== GLYMA_09G166000 – eRF1 domain-containing protein in Glycine max ==

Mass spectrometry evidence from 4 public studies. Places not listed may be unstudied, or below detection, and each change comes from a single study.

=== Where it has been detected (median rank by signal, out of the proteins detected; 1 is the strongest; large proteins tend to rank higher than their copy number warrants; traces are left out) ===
  tofu; no. 440 of 1300 (1 study)
  root; no. 1000 of 5500 (1 study)
  leaf; no. 2500 of 4500 (2 studies, 1300 to 3800)